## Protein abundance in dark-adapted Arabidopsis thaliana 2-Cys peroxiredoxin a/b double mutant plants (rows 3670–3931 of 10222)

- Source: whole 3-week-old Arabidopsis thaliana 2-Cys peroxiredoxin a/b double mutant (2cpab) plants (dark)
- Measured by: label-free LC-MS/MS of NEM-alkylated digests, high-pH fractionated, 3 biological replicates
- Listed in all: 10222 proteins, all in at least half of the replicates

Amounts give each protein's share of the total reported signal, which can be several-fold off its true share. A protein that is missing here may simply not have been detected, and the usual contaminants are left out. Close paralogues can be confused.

| symbol | description | abundance (ppm) | seen in |
| --- | --- | --- | --- |
| USP | UDP-sugar pyrophosphorylase | 29 | 3/3 |
| MES16 | pFDCC methylesterase MES16 | 29 | 3/3 |
| TPLATE | Protein TPLATE | 28 | 3/3 |
| FTSZ2-2 | Cell division protein FtsZ homolog 2-2, chloroplastic | 28 | 3/3 |
| At2g41600 | Mitochondrial glycoprotein family protein | 28 | 3/3 |
| CYT1 | Mannose-1-phosphate guanylyltransferase 1 | 28 | 3/3 |
| F24M12.50 | At3g51010 | 28 | 3/3 |
| DEGP7 | Protease Do-like 7 | 28 | 3/3 |
| MOCS3 | Adenylyltransferase and sulfurtransferase MOCS3 | 28 | 3/3 |
| SYT5 | Synaptotagmin-5 | 28 | 3/3 |
| RPS9M | Small ribosomal subunit protein uS9m | 28 | 3/3 |
| At2g27730 | Uncharacterized protein At2g27730, mitochondrial | 28 | 3/3 |
| At5g18200 | ADP-glucose phosphorylase | 28 | 3/3 |
| RRP41 | Exosome complex component RRP41 homolog | 28 | 3/3 |
| At4g35360 | At4g35360/F23E12_80 | 28 | 3/3 |
| T10K17.200 | Uncharacterized protein At3g57990 | 28 | 3/3 |
| At2g16860 | Pre-mRNA-splicing factor SYF2 | 28 | 3/3 |
| At5g21105 | L-ascorbate oxidase | 28 | 3/3 |
| VSP2 | Vegetative storage protein 2 | 28 | 3/3 |
| At5g33300 | At5g33300 | 28 | 3/3 |
| AKR4C11 | Aldo-keto reductase family 4 member C11 | 28 | 3/3 |
| HEMG2 | Protoporphyrinogen oxidase | 28 | 3/3 |
| ATS3B | Embryo-specific protein ATS3B | 28 | 3/3 |
| IMP1B | Mitochondrial ATP-independent inner membrane protease subunit 2 | 28 | 3/3 |
| DELTA-ADR | AP-3 complex subunit delta | 28 | 3/3 |
| OSCA3.1 | Hyperosmolality-gated Ca2+ permeable channel 3.1 | 28 | 3/3 |
| At1g70190 | F20P5.9 protein | 28 | 3/3 |
| TIC22L | Protein TIC 22-like, chloroplastic | 28 | 3/3 |
| At5g03905 | Iron-sulfur assembly protein IscA-like 2, mitochondrial | 28 | 3/3 |
| P4H10 | Probable prolyl 4-hydroxylase 10 | 28 | 3/3 |
| At3g62360 | Carbohydrate-binding-like fold | 28 | 3/3 |
| PRP40A | Pre-mRNA-processing protein 40A | 28 | 3/3 |
| At1g36280 | Adenylosuccinate lyase | 28 | 3/3 |
| QPT | nicotinate-nucleotide diphosphorylase (carboxylating) | 28 | 3/3 |
| MXC17.10 | Transducin/WD40 repeat-like superfamily protein | 28 | 3/3 |
| RHM2 | Trifunctional UDP-glucose 4,6-dehydratase/UDP-4-keto-6-deoxy-D-glucose 3,5-epimerase/UDP-4-keto-L-rhamnose-reductase RHM2 | 28 | 3/3 |
| ARF3 | ADP-ribosylation factor 3 | 28 | 3/3 |
| MAPDA | N6-mAMP deaminase | 28 | 3/3 |
| F6I1.17 | 7-dehydrocholesterol reductase-like protein | 28 | 3/3 |
| At2g41950 | At2g41950/T6D20.26 | 28 | 3/3 |
| At2g42780 | At2g42780/F7D19.22 | 28 | 3/3 |
| VEP1 | 3-oxo-Delta(4,5)-steroid 5-beta-reductase | 28 | 3/3 |
| PER33 | Peroxidase 33 | 28 | 3/3 |
| ARL8B | ADP-ribosylation factor-like protein 8b | 28 | 3/3 |
| At3g28220 | AT3g28220/T19D11_3 | 28 | 3/3 |
| PLDGAMMA2 | Phospholipase D gamma 2 | 28 | 3/3 |
| At2g30170 | Probable protein phosphatase 2C 26 | 28 | 3/3 |
| AT3G17940 | Aldose 1-epimerase | 28 | 3/3 |
| emb2742 | CTP synthase | 28 | 3/3 |
| NPC4 | Non-specific phospholipase C4 | 28 | 3/3 |
| EP3 | Endochitinase EP3 | 28 | 3/3 |
| RPP3A | Large ribosomal subunit protein P3z | 28 | 3/3 |
| CCR4-1 | Carbon catabolite repressor protein 4 homolog 1 | 28 | 3/3 |
| At4g38890 | tRNA-dihydrouridine(47) synthase [NAD(P)(+)]-like | 28 | 3/3 |
| AGAL2 | Alpha-galactosidase 2 | 28 | 3/3 |
| D14 | Strigolactone esterase D14 | 28 | 3/3 |
| RPN3B | 26S proteasome non-ATPase regulatory subunit 3 homolog B | 28 | 3/3 |
| HAC4 | histone acetyltransferase | 28 | 3/3 |
| At4g11060 | Single-stranded DNA-binding protein, mitochondrial | 28 | 3/3 |
| CSD2 | Superoxide dismutase [Cu-Zn] 2, chloroplastic | 28 | 3/3 |
| MSF3.15 | Signal recognition particle receptor subunit beta | 28 | 3/3 |
| FLXL4 | Protein FLX-like 4 | 28 | 3/3 |
| F24G24.80 | AT4g10280/F24G24_80 | 28 | 3/3 |
| SUMO2 | Small ubiquitin-related modifier 2 | 28 | 3/3 |
| NSP5 | Thiohydroximate-O-sulfate sulfur/sulfate-lyase (nitrile-forming) NSP5 | 28 | 3/3 |
| At1g76380 | DNA-binding bromodomain-containing protein | 28 | 2/3 |
| ENP1 | Bystin | 28 | 3/3 |
| DET2 | Steroid 5-alpha-reductase DET2 | 28 | 3/3 |
| HISN3 | 1-(5-phosphoribosyl)-5-[(5-phosphoribosylamino)methylideneamino] imidazole-4-carboxamide isomerase HISN3, chloroplastic | 28 | 3/3 |
| TCP8 | Transcription factor TCP8 | 28 | 3/3 |
| PVA21 | Vesicle-associated protein 2-1 | 28 | 3/3 |
| At2g27060 | Leucine-rich repeat protein kinase family protein | 28 | 3/3 |
| IDH2 | Isocitrate dehydrogenase [NAD] regulatory subunit 2, mitochondrial | 28 | 3/3 |
| SRFR1 | Suppressor of RPS4-RLD 1 | 27 | 3/3 |
| NEK7 | NIMA-related kinase 7 | 27 | 3/3 |
| F9D16.290 | Pectin lyase-like superfamily protein | 27 | 3/3 |
| ATFDB27 | F-box protein with a domain protein | 27 | 3/3 |
| RABA2C | Ras-related protein RABA2c | 27 | 3/3 |
| ACS2 | 1-aminocyclopropane-1-carboxylate synthase 2 | 27 | 3/3 |
| APP1 | Aminopeptidase P1 | 27 | 3/3 |
| GC6 | Golgin candidate 6 | 27 | 3/3 |
| RPS2D | Small ribosomal subunit protein uS5w | 27 | 3/3 |
| VETH3 | Filament-like protein (DUF869) | 27 | 3/3 |
| NAPRT2 | Nicotinate phosphoribosyltransferase | 27 | 3/3 |
| GSTU7 | Glutathione S-transferase U7 | 27 | 3/3 |
| dl4665w | L-lactate dehydrogenase | 27 | 3/3 |
| AFPH2 | AFP homolog 2 | 27 | 3/3 |
| At1g72550 | phenylalanine--tRNA ligase | 27 | 3/3 |
| NAS4 | Probable nicotianamine synthase 4 | 27 | 3/3 |
| At4g04320 | Malonyl-CoA decarboxylase family protein | 27 | 3/3 |
| PIRL4 | Plant intracellular Ras-group-related LRR protein 4 | 27 | 3/3 |
| T30F21.20 | AT1G78460 protein | 27 | 3/3 |
| CAN2 | Staphylococcal-like nuclease CAN2 | 27 | 3/3 |
| VPS32.1 | Vacuolar protein sorting-associated protein 32 homolog 1 | 27 | 3/3 |
| MES18 | Methylesterase 18 | 27 | 3/3 |
| CATHB3 | Cathepsin B-like protease 3 | 27 | 3/3 |
| AR401 | Protein-lysine N-methyltransferase At1g66680 | 27 | 3/3 |
| At3g27390 | Uncharacterized membrane protein At3g27390 | 27 | 3/3 |
| U1A | U1 small nuclear ribonucleoprotein A | 27 | 3/3 |
| At1g19130 | RmlC-like jelly roll fold protein | 27 | 3/3 |
| CHR12 | Probable ATP-dependent DNA helicase CHR12 | 27 | 3/3 |
| MBD11 | Methyl-CpG-binding domain-containing protein 11 | 27 | 3/3 |
| LURP1 | LURP-one-like protein (DUF567) | 27 | 3/3 |
| TON1B | Protein TONNEAU 1b | 27 | 3/3 |
| At2g44310 | Calcium-binding EF-hand family protein | 27 | 3/3 |
| AT1G69030 | BSD domain-containing protein | 27 | 3/3 |
| MSI17.2 | Peptidyl-tRNA hydrolase family protein | 27 | 3/3 |
| THO2 | THO complex subunit 2 | 27 | 3/3 |
| RRP7 | Ribosomal RNA-processing 7 protein | 27 | 3/3 |
| P5CSB | Delta-1-pyrroline-5-carboxylate synthase B | 27 | 3/3 |
| RRC1 | Protein RRC1 | 27 | 3/3 |
| MIRO2 | Mitochondrial Rho GTPase 2 | 27 | 3/3 |
| SPS4 | Sucrose-phosphate synthase 4 | 27 | 3/3 |
| ISE2 | DExH-box ATP-dependent RNA helicase DExH15 chloroplastic | 27 | 3/3 |
| CLPX1 | CLP protease regulatory subunit CLPX1, mitochondrial | 27 | 3/3 |
| SULTR4;1 | Sulfate transporter 4.1, chloroplastic | 27 | 3/3 |
| ICR2 | Interactor of constitutive active ROPs 2, chloroplastic | 27 | 3/3 |
| MJC20.20 | Dbj|BAA84809.1 | 27 | 3/3 |
| CYSD1 | Bifunctional L-3-cyanoalanine synthase/cysteine synthase D1 | 27 | 3/3 |
| At1g61850 | Phospholipase A I-like protein | 27 | 3/3 |
| ycf2-A | Protein Ycf2 | 27 | 3/3 |
| At3g23900 | RNA recognition motif (RRM)-containing protein | 27 | 3/3 |
| At1g67350 | At1g67350 | 27 | 3/3 |
| SF1 | Splicing factor-like protein 1 | 27 | 3/3 |
| At5g48800 | BTB/POZ domain-containing protein At5g48800 | 27 | 3/3 |
| VRN1 | AP2/B3-like transcriptional factor family protein | 27 | 3/3 |
| BET11 | Bet1-like SNARE 1-1 | 27 | 3/3 |
| MAB16.20 | Alpha/beta-Hydrolases superfamily protein | 27 | 3/3 |
| At2g27385 | Pollen Ole e 1 allergen and extensin family protein | 27 | 3/3 |
| At1g07440 | Tropinone reductase homolog At1g07440 | 27 | 3/3 |
| At5g64030 | Probable methyltransferase PMT26 | 27 | 3/3 |
| At1g43860 | At1g43860 | 27 | 3/3 |
| At1g03140 | Pre-mRNA-splicing factor 18 | 27 | 3/3 |
| At1g76200 | NADH dehydrogenase [ubiquinone] 1 beta subcomplex subunit 2 | 27 | 3/3 |
| At3g21400/MHC9_8 | Dynein beta chain, ciliary protein | 27 | 3/3 |
| At4g03480 | Ankyrin repeat family protein | 27 | 3/3 |
| At2g03640 | Nuclear transport factor 2 (NTF2) family protein with RNA binding (RRM-RBD-RNP motifs) domain-containing protein | 27 | 3/3 |
| T8M16_80 | AT3g56750/T8M16_80 | 27 | 3/3 |
| DHFR-TS2 | Bifunctional dihydrofolate reductase-thymidylate synthase | 27 | 3/3 |
| URE | Urease | 27 | 3/3 |
| DL4070W | Movement protein | 27 | 3/3 |
| GEM | GLABRA2 expression modulator | 27 | 3/3 |
| At1g20270 | 2-oxoglutarate (2OG) and Fe(II)-dependent oxygenase superfamily protein | 27 | 3/3 |
| SMD1B | Small nuclear ribonucleoprotein SmD1b | 27 | 3/3 |
| RPI1 | Probable ribose-5-phosphate isomerase 1 | 27 | 3/3 |
| HOL3 | Probable thiol methyltransferase 2 | 27 | 3/3 |
| LON1 | Lon protease homolog 1, mitochondrial | 27 | 3/3 |
| FH | Frataxin, mitochondrial | 27 | 3/3 |
| MKK2 | Mitogen-activated protein kinase kinase 2 | 27 | 3/3 |
| SWI3D | SWI/SNF complex subunit SWI3D | 27 | 3/3 |
| SOT11 | Cytosolic sulfotransferase 11 | 27 | 3/3 |
| EXO84B | Exocyst complex component 84B | 27 | 3/3 |
| At5g47890 | NADH dehydrogenase [ubiquinone] 1 alpha subcomplex subunit 2 | 27 | 3/3 |
| EDS1 | Protein EDS1 | 27 | 3/3 |
| At1g49740 | F14J22.5 protein | 27 | 3/3 |
| EIF4A3 | Eukaryotic initiation factor 4A-III homolog | 27 | 3/3 |
| KIN7M | Kinesin-like protein KIN-7M, chloroplastic | 27 | 3/3 |
| At5g13360 | Auxin-responsive GH3 family protein | 27 | 3/3 |
| ECT5 | Evolutionarily conserved C-terminal region 5 | 27 | 3/3 |
| STN7 | Serine/threonine-protein kinase STN7, chloroplastic | 27 | 3/3 |
| EMB2759 | Embryo defective 2759 | 27 | 3/3 |
| ARD4 | Acireductone dioxygenase 4 | 27 | 3/3 |
| ORP3C | Oxysterol-binding protein-related protein 3C | 27 | 3/3 |
| MAP1C | Methionine aminopeptidase 1C, chloroplastic/mitochondrial | 27 | 3/3 |
| CRR7 | Protein CHLORORESPIRATORY REDUCTION 7, chloroplastic | 26 | 3/3 |
| At2g14880/T26I20.4 | Expressed protein | 26 | 3/3 |
| CIPK26 | CBL-interacting serine/threonine-protein kinase 26 | 26 | 3/3 |
| At3g08947 | ARM repeat superfamily protein | 26 | 3/3 |
| MSF3.12 | Small nuclear ribonucleoprotein E | 26 | 3/3 |
| RNC3 | At1g55140 | 26 | 3/3 |
| At1g74320 | Probable choline kinase 2 | 26 | 3/3 |
| T2J13.220 | Remorin family protein | 26 | 3/3 |
| At4g13780 | Methionine--tRNA ligase, cytoplasmic | 26 | 3/3 |
| PRB1 | Pathogenesis-related protein 1 | 26 | 3/3 |
| At1g21680 | DPP6 N-terminal domain-like protein | 26 | 3/3 |
| SMC1 | Structural maintenance of chromosomes protein 1 | 26 | 3/3 |
| At3g52155 | Uncharacterized protein At3g52155, chloroplastic | 26 | 3/3 |
| MWD9.13 | At5g22340 | 26 | 3/3 |
| At5g15980 | Small ribosomal subunit protein mS81 (rPPR8) | 26 | 3/3 |
| MES14 | Putative methylesterase 14, chloroplastic | 26 | 3/3 |
| AT1G02870 | Nucleolar protein 16 | 26 | 3/3 |
| ESP1 | Hydroxyproline-rich glycoprotein family protein | 26 | 3/3 |
| PIRL9 | Plant intracellular Ras-group-related LRR protein 9 | 26 | 3/3 |
| GMII | Alpha-mannosidase 2 | 26 | 3/3 |
| At3g09860 | Actin T1-like protein | 26 | 3/3 |
| VOZ1 | Vascular plant one zinc finger protein | 26 | 3/3 |
| At3g47560 | Alpha/beta-Hydrolases superfamily protein | 26 | 3/3 |
| At1g27100 | Actin cross-linking protein | 26 | 3/3 |
| ALA1 | Phospholipid-transporting ATPase 1 | 26 | 3/3 |
| PER21 | Peroxidase 21 | 26 | 3/3 |
| DELTA-OAT | Ornithine aminotransferase, mitochondrial | 26 | 3/3 |
| At1g01490 | Heavy metal transport/detoxification superfamily protein | 26 | 3/3 |
| HCAR | 7-hydroxymethyl chlorophyll a reductase, chloroplastic | 26 | 3/3 |
| At3g04930 | Probable transcription factor At3g04930 | 26 | 3/3 |
| ATJ15 | Chaperone protein dnaJ 15 | 26 | 3/3 |
| VPS20.1 | Vacuolar protein sorting-associated protein 20 homolog 1 | 26 | 3/3 |
| DL4005W | Dynein light chain | 26 | 3/3 |
| MHJ24.14 | AT5g64160/MHJ24_14 | 26 | 3/3 |
| CYP72A8 | AT3g14620/MIE1_12 | 26 | 3/3 |
| TIC32 | Short-chain dehydrogenase TIC 32, chloroplastic | 26 | 3/3 |
| At2g35920 | RNA helicase | 26 | 3/3 |
| MIF21.13 | Rrp15p protein | 26 | 3/3 |
| EMB1865 | CRS1 / YhbY (CRM) domain-containing protein | 26 | 3/3 |
| HSP70-2 | Heat shock 70 kDa protein 2 | 26 | 3/3 |
| KEU | SNARE-interacting protein KEULE | 26 | 3/3 |
| CINV2 | Alkaline/neutral invertase CINV2 | 26 | 3/3 |
| At5g19290 | Alpha/beta-Hydrolases superfamily protein | 26 | 3/3 |
| At2g47410 | WD40 domain-containing protein | 26 | 3/3 |
| AT1G09740 | Adenine nucleotide alpha hydrolases-like superfamily protein | 26 | 3/3 |
| IWS1 | Protein IWS1 homolog 1 | 26 | 3/3 |
| At4g19450 | Major facilitator superfamily protein | 26 | 3/3 |
| PIP5K9 | Phosphatidylinositol 4-phosphate 5-kinase 9 | 26 | 3/3 |
| At5g11280 | Tail fiber | 26 | 3/3 |
| At5g16210 | AT5g16210/T21H19_130 | 26 | 3/3 |
| AT5G07910 | Leucine-rich repeat (LRR) family protein | 26 | 3/3 |
| NUP54 | Nuclear pore complex protein NUP54 | 26 | 3/3 |
| NRT3.1 | High-affinity nitrate transporter 3.1 | 26 | 3/3 |
| F1P2.160 | Transcription regulator/ zinc ion binding protein | 26 | 3/3 |
| TH1 | Thiamine biosynthetic bifunctional enzyme TH1, chloroplastic | 26 | 3/3 |
| P4H7 | Probable prolyl 4-hydroxylase 7 | 26 | 3/3 |
| SWAP1 | SUPPRESSOR-OF-WHITE-APRICOT/SURP RNA-binding domain containing protein 1 | 26 | 3/3 |
| GRXS12 | Monothiol glutaredoxin-S12, chloroplastic | 26 | 3/3 |
| ECI3 | Enoyl-CoA delta isomerase 3 | 26 | 3/3 |
| PERK8 | Proline-rich receptor-like protein kinase PERK8 | 26 | 3/3 |
| At2g39270 | Probable adenylate kinase 6, chloroplastic | 26 | 3/3 |
| At4g01130 | GDSL esterase/lipase At4g01130 | 26 | 3/3 |
| MFB13.23 | Leucine-rich repeat (LRR) family protein | 26 | 3/3 |
| XXT5 | Probable xyloglucan 6-xylosyltransferase 5 | 26 | 3/3 |
| HIPP26 | Heavy metal-associated isoprenylated plant protein 26 | 26 | 3/3 |
| LOX5 | Linoleate 9S-lipoxygenase 5 | 26 | 3/3 |
| TATC | Sec-independent protein translocase protein TATC, chloroplastic | 26 | 3/3 |
| LKHA4 | Leucine aminopeptidase | 26 | 3/3 |
| At3g27050 | AT3g27050/MOJ10_14 | 26 | 3/3 |
| MTG10.17 | ATP-dependent Clp protease ATP-binding subunit | 26 | 3/3 |
| CHI3 | Probable chalcone--flavanone isomerase 3 | 26 | 3/3 |
| PCP1 | WD repeat protein | 26 | 3/3 |
| At4g28770 | Tetraspanin family protein | 26 | 3/3 |
| At3g59650 | Mitochondrial ribosomal protein L51/S25/CI-B8 family protein | 26 | 3/3 |
| NAIP2 | At1g16520 | 26 | 3/3 |
| At2g27290 | At2g27290 | 26 | 3/3 |
| At4g24100 | Protein kinase superfamily protein | 26 | 3/3 |
| At3g21215 | AT3G21215 protein | 25 | 3/3 |
| XTH22 | Xyloglucan endotransglucosylase/hydrolase protein 22 | 25 | 3/3 |
| NHL1 | NDR1/HIN1-like protein 1 | 25 | 3/3 |
| PP2C64 | Probable protein phosphatase 2C 64 | 25 | 3/3 |
| At5g19110 | Eukaryotic aspartyl protease family protein | 25 | 3/3 |
| At3g60510 | 3-hydroxyisobutyryl-CoA hydrolase | 25 | 3/3 |
| BKN1 | Inactive serine/threonine-protein kinase BKN1 | 25 | 3/3 |
| MJB24.2 | AT5g57210/MJB24_2 | 25 | 3/3 |
| GRXC2 | Glutaredoxin-C2 | 25 | 3/3 |
| NAR1 | Protein NAR1 | 25 | 3/3 |
| PPR336 | Small ribosomal subunit protein mS86 (rPPR1) | 25 | 3/3 |
| GLL22 | GDSL esterase/lipase 22 | 25 | 3/3 |
| At3g07030 | Alba DNA/RNA-binding protein | 25 | 3/3 |
| MCTP6 | Multiple C2 domain and transmembrane region protein 6 | 25 | 3/3 |
| RLM3 | Disease resistance protein (TIR-NBS class) | 25 | 3/3 |
| CXE7 | Probable carboxylesterase 7 | 25 | 3/3 |
| F20O9.160 | DNAJ heat shock family protein | 25 | 3/3 |
| At5g58800 | Probable NAD(P)H dehydrogenase (quinone) FQR1-like 3 | 25 | 3/3 |
| RPL6C | Large ribosomal subunit protein eL6x | 25 | 3/3 |
| AT1G80500 | SNARE-like superfamily protein | 25 | 3/3 |
| MAF19.19 | Putative endonuclease or glycosyl hydrolase with C2H2-type zinc finger domain-containing protein | 25 | 3/3 |